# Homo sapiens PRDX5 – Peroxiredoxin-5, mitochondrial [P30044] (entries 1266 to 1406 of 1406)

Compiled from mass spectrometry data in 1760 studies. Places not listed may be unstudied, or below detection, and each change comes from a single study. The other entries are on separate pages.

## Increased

* PMA vs untreated, in SNORD91A-inactivated cells [human K562 cells with SNORD91A gene inactivated]: 2.3-fold (n=4)
* chromophobe renal cell carcinoma tumour vs adjacent healthy kidney tissue [adjacent non-tumour kidney tissue from patients with chromophobe renal cell carcinoma]: 1.9-fold (n=10)
* differentiation day 3 (72 h) vs proliferating myoblasts (day -1) [immortalized human KM155C25 skeletal muscle satellite cells]: 1.3-fold (n=3)
* differentiation day 4 (96 h) vs proliferating myoblasts (day -1) [immortalized human KM155C25 skeletal muscle satellite cells]: 1.5-fold (n=3)
* RUNX1 depletion vs control [RNA-crosslinked protein interphase (OOPS) from human KU812 cells]: 1.7-fold (n=3)
* day 15 of differentiation vs day 0, wild type [human LUHMES cells differentiated towards neurons in culture]: 3.7-fold (n=3)
* CD44 siRNA knockdown vs control [human MDA-MB-231 breast cancer cells]: 1.3-fold (n=3)
* palbociclib (7 days) vs DMSO, in serum-containing medium [human MDA-MB-231 breast cancer cells]: 2.5-fold (n=2)
* palbociclib (7 days) vs DMSO, serum-free medium for the last 24 h [human MDA-MB-231 breast cancer cells]: 2.1-fold (n=3)
* palbociclib (7 days) vs DMSO [serum-free culture medium of human MDA-MB-231 breast cancer cells]: 2.5-fold (n=3)
* radioresistant vs parental (radiosensitive) [human MDA-MB-231 triple-negative breast cancer cells]: 2.2-fold (n=3)
* interferon gamma (M1 polarisation) vs M-CSF-only control [surface proteins of human monocyte-derived macrophages differentiated in culture from CD14+ blood monocytes]: 1.5-fold (n=2)
* neural progenitor cells vs pluripotent stem cells [neural progenitor cells differentiated from human induced pluripotent stem cells vs human induced pluripotent stem cells]: 1.6-fold (n=6)
* 3D neurosphere culture vs 2D monolayer culture [iPSC-derived neural stem cells from human donors]: 1.7-fold (n=5)
* doxycycline-induced CDS2 knockout vs DMSO vehicle [human OMM2.5 uveal melanoma cells expressing Cas9 with a doxycycline-inducible CDS2 sgRNA]: 1.4-fold (n=3)
* RMC-7977 (168 h) vs DMSO [human PANC-1 pancreatic cancer cells]: 1.5-fold (n=3)
* day 59 duct-like organoids vs day 13 pancreatic progenitors [pancreatic cells differentiated in vitro from human embryonic stem cell line HUES8]: 1.5-fold (n=3)
* 500 nM brequinar (7 days) vs DMSO [human PaTu-8902 pancreatic cancer cells]: 1.6-fold (n=3)
* 5 uM brequinar (7 days) vs DMSO [human PaTu-8902 pancreatic cancer cells]: 2.5-fold (n=3)
* prostate cancer (all five grades pooled) vs benign prostatic hyperplasia [prostate tissue from men after radical prostatectomy]: 1.7-fold (n=5)
* day 8 vs day 0 of neuronal induction, 2D culture [human ReNcell neural stem cells differentiated into neurons]: 1.9-fold (n=2)
* day 18 vs day 0 of neuronal induction, 2D culture [human ReNcell neural stem cells differentiated into neurons]: 2.1-fold (n=2)
* palbociclib 6 days vs 2 days [human RPE1 cells arrested in G1 with palbociclib]: 1.5-fold (n=3)
* CTCF degradation by IAA (48 h) vs untreated [human SEM B-cell acute lymphoblastic leukemia cells carrying an auxin-inducible degron on CTCF]: 1.3-fold (n=3)
* 10 µM TBBPS vs DMSO (4 days) [in vitro differentiated human SGBS adipocytes]: 1.6-fold (n=4)
* 10 µM TCBPS vs DMSO (4 days) [in vitro differentiated human SGBS adipocytes]: 1.6-fold (n=4)
* 10 µM TBBPS vs DMSO (8 days) [in vitro differentiated human SGBS adipocytes]: 2-fold (n=4)
* 10 µM TCBPS vs DMSO (8 days) [in vitro differentiated human SGBS adipocytes]: 1.6-fold (n=4)
* retinoic acid (7 days) vs vehicle [human SH-SY5Y neuroblastoma cells]: 1.5-fold (n=3)
* differentiation for 10 days vs undifferentiated, wild type [human SH-SY5Y neuroblastoma cells]: 2-fold (n=3)
* long-term endurance training vs untrained, in women [vastus lateralis skeletal muscle of adult women]: 1.4-fold (n=8)
* PRDX6 knockout vs wild type [human SNU475 hepatocarcinoma cells]: 1.7-fold (n=4)
* periprosthetic joint infection vs non-infectious arthroplasty failure [sonicate fluid from arthroplasty components removed at revision surgery from people]: 2.4-fold (n=24)
* SW620 vs SW480 cells [human SW620 colorectal adenocarcinoma cells vs human SW480 colorectal adenocarcinoma cells]: 1.4-fold (n=3)
* early-onset Alzheimer's disease vs age-matched cognitively unimpaired younger controls [post-mortem middle temporal lobe grey matter from human donors]: 2.1-fold (n=11)
* late-onset Alzheimer's disease vs age-matched cognitively unimpaired older controls [post-mortem middle temporal lobe grey matter from human donors]: 1.5-fold (n=31)
* DON plus prostratin vs untreated [human U937 promonocytic cells]: 1.5-fold (n=3)
* reconditioning with whole blood vs decellularized [tissue-engineered human veins]: 2.1-fold (n=15)

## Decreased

* 22Rv1 prostate cancer cells vs benign RWPE-1 cells, both in MEM [human 22Rv1 prostate cancer cells vs human RWPE-1 benign prostate epithelial cells]: 2.3-fold (n=3)
* ulcerative colitis affected area vs control [ascending colon biopsies from pediatric patients]: 1.9-fold (n=30)
* EBV infection (2 days) vs uninfected [primary B cells isolated from human peripheral blood and cultured]: 1.6-fold (n=3)
* EBV infection (4 days) vs uninfected [primary B cells isolated from human peripheral blood and cultured]: 2.1-fold (n=3)
* EBV infection (7 days) vs uninfected [primary B cells isolated from human peripheral blood and cultured]: 1.9-fold (n=3)
* EBV infection (14 days) vs uninfected [primary B cells isolated from human peripheral blood and cultured]: 1.5-fold (n=3)
* EBV infection (28 days) vs uninfected [primary B cells isolated from human peripheral blood and cultured]: 1.5-fold (n=3)
* BT-549 triple-negative breast cancer cells vs non-tumorigenic MCF-10A cells [human BT-549 breast cancer cells vs human MCF-10A breast epithelial cells]: 1.9-fold (n=9)
* 3D culture vs 2D culture [human C3A hepatocellular carcinoma cells]: 1.7-fold (n=3)
* ERRα shRNA knockdown vs control shRNA [human Caki-1 clear cell renal carcinoma cells]: 1.7-fold (n=3)
* inflamed Crohn's disease vs non-IBD control [colon mucosa from surgical resections of humans]: 1.5-fold (n=8)
* colorectal cancer vs adenoma [colorectal carcinoma tissue vs colorectal adenoma tissue]: 1.9-fold (n=30)
* toxic epidermal necrolysis vs healthy skin [pan-cytokeratin-positive keratinocytes laser-microdissected from FFPE skin biopsies of people]: 1.7-fold (n=5)
* active eosinophilic esophagitis vs controls without active disease [esophageal biopsies from people]: 1.9-fold (n=15)
* MG132 vs DMSO in complete medium [human HEK293T cells]: 1.6-fold (n=4)
* MG132 vs DMSO in cysteine-free medium [human HEK293T cells]: 1.5-fold (n=4)
* iPSC 201B7 vs parental dermal fibroblasts [human induced pluripotent stem cells 201B7 vs human dermal fibroblasts HDF1388 in culture]: 2.2-fold (n=3)
* MYLIP knockdown vs non-targeting control [lysosomes isolated by Lyso-IP from human K562 CRISPRi cells (total lysosomal extract)]: 1.3-fold (n=3)
* severe alcohol-related hepatitis vs healthy liver [RIPA-soluble protein fraction of human liver tissue]: 3-fold (n=11)
* severe alcohol-related hepatitis vs alcohol-related cirrhosis [RIPA-soluble protein fraction of human liver tissue]: 2-fold (n=12)
* severe alcohol-related hepatitis vs healthy liver [RIPA-insoluble protein fraction of human liver tissue]: 2.1-fold (n=11)
* severe alcohol-related hepatitis vs alcohol-related cirrhosis [RIPA-insoluble protein fraction of human liver tissue]: 2.6-fold (n=11)
* CL1-5 cell line vs CL1-0 cell line [membrane proteins from human lung adenocarcinoma cell lines]: 2-fold (n=3)
* large cell neuroendocrine carcinoma vs adenocarcinoma [early-stage non-small cell lung cancer tumours]: 1.5-fold (n=10)
* co-culture with neural progenitor cells vs spheroids alone [human MCF-7 breast cancer cells FACS-sorted from 3D spheroids]: 1.6-fold (n=4)
* actinomycin D (18 h) vs untreated [human MDA-MB-231 breast cancer cells]: 1.5-fold (n=5)
* CX-5461 (18 h) vs untreated [human MDA-MB-231 breast cancer cells]: 1.6-fold (n=5)
* MDA-MB-231 triple-negative breast cancer cells vs non-tumorigenic MCF-10A cells [human MDA-MB-231 breast cancer cells vs human MCF-10A breast epithelial cells]: 2.4-fold (n=9)
* pancreatoblastoma vs normal [formalin-fixed paraffin-embedded pancreas tissue from people]: 2.5-fold (n=9)
* pancreatoblastoma vs acinar cell carcinoma [formalin-fixed paraffin-embedded pancreas tissue from people]: 2.1-fold (n=10)
* signet ring carcinoma cells vs non-cancerous epithelial cells [laser-microdissected cells from formalin-fixed prostate tissue of a patient with signet ring cell carcinoma]: 2.2-fold (n=3)
* erythrocytes vs circulating reticulocytes [human erythrocytes isolated from peripheral blood vs human circulating reticulocytes isolated from peripheral blood]: 3.5-fold (n=4)
* 48 h after enzymatic dissociation vs undissociated monolayer [human induced pluripotent stem cell-derived retinal pigment epithelium monolayers]: 1.3-fold (n=3)
* HFrEF with right ventricular dysfunction vs non-failing donor hearts [right ventricular myocardium of human hearts]: 1.5-fold (n=10)
* 2 days after wounding vs 1 day after wounding [full-thickness skin biopsies from leg wounds of healthy older adults]: 1.4-fold (n=14)
* abrocitinib 4 weeks vs before treatment, lesional skin [skin tape strips from adults with moderate-to-severe atopic dermatitis, abrocitinib arm]: 1.8-fold (n=11)
* leiomyosarcoma vs undifferentiated pleomorphic sarcoma [formalin-fixed paraffin-embedded soft tissue sarcoma tumours from patients]: 1.5-fold (n=10)
* Sjögren's syndrome dry eye vs healthy subjects [tear fluid collected on Schirmer strips from human adults]: 3.6-fold (n=6)

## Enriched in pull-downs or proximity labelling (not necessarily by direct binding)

* NCAP-GFP-His pull-down vs GFP-His alone, both after 100 µM arsenite for 1 h [anti-His pull-downs from human A549 lung carcinoma cells transfected with GFP-His-tagged constructs]: 4.9-fold (n=3)
* nanoparticle set B enrichment vs no nanoparticles [human cerebrospinal fluid peptides in the flow-through of mixed-mode anion exchange glycopeptide enrichment]: 4.4-fold (n=2)
* COA7-Flag pull-down vs wild-type control, Triton X-100 [anti-FLAG pull-downs from human cultured cells]: 2.3-fold (n=3)
* MTS-APEX2 labelling pull-down vs negative control [streptavidin pull-downs of biotin-labelled proteins from human HEK293 cells expressing mitochondrial matrix-targeted APEX2]: 27-fold (n=3)
* SLC4A4 pull-down vs GFP alone [StrepTactin pull-downs from doxycycline-induced human HEK 293 cells overexpressing a Strep-HA-tagged bait]: quantified only in SLC4A4 (n=2)
* FLAG-SCRIB pull-down vs control pull-down [anti-FLAG pull-downs from human HEK293T cells]: 8.3-fold (n=9)
* GFP-TRIB2 pull-down vs GFP alone [anti-GFP pull-downs from human HEK293T cells transiently expressing GFP-fusion proteins]: 7.5-fold (n=3)
* alk-16 labelling vs DMSO, both hydroxylamine eluted [click chemistry streptavidin pull-downs (hydroxylamine eluted) from human HEK293T cells]: quantified only in alk-16 (n=3)
* AFG3L2-His pull-down vs cells without His-tagged bait [anti-His pull-downs from human HEK293T Flp-In T-REx cells after DSP cross-linking and digitonin lysis]: 2.2-fold (n=4)
* 3D spheroids (tumor-initiating cell enriched) vs 2D culture [human L3.6pl pancreatic cancer cells]: 1.9-fold (n=2)
* 3D spheroids (tumor-initiating cell enriched) vs 2D culture [human L3.6sl pancreatic cancer cells]: 1.8-fold (n=2)
* STAT1-TurboID vs TurboID-GFP, both with IFN-α2 for 20 min [streptavidin pull-downs of biotinylated proteins from human MRC-5/hTERT lung fibroblasts expressing TurboID fusions]: 5.4-fold (n=3)
* STAT2-TurboID vs TurboID-GFP, both with IFN-α2 for 20 min [streptavidin pull-downs of biotinylated proteins from human MRC-5/hTERT lung fibroblasts expressing TurboID fusions]: 4.6-fold (n=3)
* BirA*-KRasG12V pull-down vs BirA* alone, cells on plastic dishes [streptavidin pull-downs from a human pancreatic cell line (KP4, Suit-2 or h6c7) expressing BirA* constructs]: 4.7-fold (n=3)
* surface-biotinylated capture vs control capture, hypoxia [streptavidin pull-downs from patient-derived glioblastoma culture U3017MG]: 5.6-fold (n=3)
* endocytosed biotinylated capture vs control capture, hypoxia [streptavidin pull-downs from patient-derived glioblastoma culture U3017MG]: 5.5-fold (n=3)

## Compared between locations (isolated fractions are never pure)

* primary adipocytes vs stromal vascular fraction [Homo sapiens]: 1.6-fold higher (n=7)
* anion exchange early peak vs protein extract [guanidine-HCl extracts of thoracic aortic aneurysm tissue from patients]: 3.4-fold lower (n=3)
* anion exchange late peak vs protein extract [guanidine-HCl extracts of thoracic aortic aneurysm tissue from patients]: 20-fold lower (n=4)
* heparin cation exchange peak vs protein extract [guanidine-HCl extracts of thoracic aortic aneurysm tissue from patients]: 16-fold lower (n=4)
* density fraction 7 (mitochondria-enriched EVs) vs fraction 4 (endo-lysosomal-enriched EVs) [extracellular vesicles isolated by density gradient from postmortem brain tissue of individuals with Alzheimer's disease]: 1.5-fold higher (n=8)
* density fraction 8 vs fraction 1 [extracellular vesicles isolated by density gradient from postmortem brain tissue of individuals with Alzheimer's disease]: 4-fold higher (n=5)
* membrane/organelle fraction vs cytosol, resting cells [Homo sapiens CD4+ T cells]: 1.3-fold higher (n=3)
* CD8+ T cells vs B cells [Homo sapiens]: 1.9-fold lower (n=4)
* nucleus vs cytoplasm in mock-infected cells [Homo sapiens cultured cells]: 5.6-fold lower (n=4)
* non-vesicular fraction vs small EVs [conditioned medium of human DiFi colorectal cancer cells grown in a 3D hollow-fiber bioreactor]: quantified only in Small EVs (n=4)
* FOXJ1-positive vs FOXJ1-negative epithelium [laser-microdissected epithelial cells from human fallopian tube lesions and high-grade serous carcinoma]: 2-fold higher (n=25)
* fibroblastic focus vs adjacent alveoli [Homo sapiens]: 1.8-fold lower (n=6)
* fibroblasts vs iPSCs [Homo sapiens]: 2.3-fold higher (n=3)
* nuclear vs cytoplasmic fraction, mock-infected [Homo sapiens foreskin fibroblasts]: 7.7-fold lower (n=3)
* HBMEC/ciB vs hCMEC/D3 plasma membrane [Homo sapiens plasma membrane]: 1.9-fold lower (n=3)
* HCT116 vs HCT15 cells, both with BSA vehicle [Homo sapiens]: 1.9-fold higher (n=6)
* nuclear fraction vs cytoplasmic fraction [Homo sapiens HEK293F cells]: 14-fold lower (n=4)
* microsomes vs cell lysate [human HEK293T cells expressing cleavable epitope-tagged REEP5]: 1.5-fold lower (n=3)
* microsomes vs cell lysate [human HEK293T cells expressing cleavable epitope-tagged SEC61b]: 2.3-fold lower (n=3)
* hepatic stellate cells vs hepatocytes [Homo sapiens]: 2.2-fold lower (n=3)
* Huh-7 Lunet hepatoma cells vs HEK293 cells [Homo sapiens]: 2.1-fold higher (n=4)
* HUVECs vs iPSCs [Homo sapiens]: 1.6-fold higher (n=3)
* hiPS cells vs HEK293 cells, both carrying inducible KRAB-dCas9 [Homo sapiens]: 2.1-fold higher (n=3)
* KURAMOCHI vs OVSAHO cells [Homo sapiens]: 2.3-fold lower (n=6)
* KURAMOCHI vs NIHOVCAR3 cells [Homo sapiens]: 1.8-fold higher (n=6)
* liver sinusoidal endothelial cells vs hepatocytes [Homo sapiens]: 3.7-fold lower (n=3)
* low-density vs normal-density neutrophils, both from G-CSF-treated donors [Homo sapiens]: 2.1-fold lower (n=6)
* blood vessels vs alveoli [laser-microdissected formalin-fixed paraffin-embedded lung sections from people with idiopathic pulmonary fibrosis]: 2.7-fold lower (n=3)
* MCF-7 vs HEK293 cells [Homo sapiens]: 4-fold higher (n=3)
* MoVes vs small EVs [extracellular vesicles from human MDA-MB-231 breast cancer cells]: 7.8-fold higher (n=3)
* monocytes vs CD8+ T cells [Homo sapiens]: 1.6-fold higher (n=4)
* extracellular vesicle fraction vs soluble factor fraction [serum-free conditioned medium of human MRC5 lung fibroblasts]: 5.1-fold higher (n=5)
* nucleus vs whole cell input [human neural stem cells]: 2.7-fold lower (n=4)
* nucleus vs cytosol [human neural stem cells]: 2.7-fold lower (n=4)
* hSYN1::dTomato+ neurons vs SOX2::EGFP+ progenitors at day 40 [Homo sapiens]: 1.5-fold higher (n=3)
* hSYN1::dTomato+ neurons vs SOX2::EGFP+ progenitors at day 60 [Homo sapiens]: 1.4-fold higher (n=3)
* hSYN1::dTomato+ neurons vs SOX2::EGFP+ progenitors at day 90 [Homo sapiens]: 1.6-fold higher (n=3)
* hSYN1::dTomato+ neurons vs SOX2::EGFP+ progenitors at day 120 [Homo sapiens]: 1.6-fold higher (n=3)
* SCC-25 cells vs HSC-6 cells [Homo sapiens]: 5-fold higher (n=3)
* small extracellular vesicles vs cell lysate [human SW480 colorectal cancer cells]: 2.6-fold higher (n=3)
* large extracellular vesicles vs cell lysate [human SW480 colorectal cancer cells]: 2.7-fold higher (n=3)
* small membrane-bound remnants vs cell lysate [human SW480 colorectal cancer cells]: 2.5-fold higher (n=3)
* small extracellular vesicles vs cell lysate [human SW620 colorectal cancer cells]: 1.8-fold higher (n=3)
* large extracellular vesicles vs cell lysate [human SW620 colorectal cancer cells]: 2.4-fold higher (n=3)
* small membrane-bound remnants vs cell lysate [human SW620 colorectal cancer cells]: 2-fold higher (n=3)
* purified myelin vs white matter homogenate [Homo sapiens white matter]: 3.8-fold lower (n=2)

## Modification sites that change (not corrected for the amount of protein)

* S101 phosphorylation (P30044): 10% serum (10 min) vs untreated [human MIA PaCa-2 cells]: 5.3-fold higher (n=4)
* T97 phosphorylation (P30044): 10% serum (10 min) vs untreated [human cardiac myocytes (HCM) in culture]: 6.6-fold lower (n=4)
* T97 phosphorylation (P30044): 10% serum (10 min) vs untreated [human ML-1 cells]: 1.9-fold lower (n=4)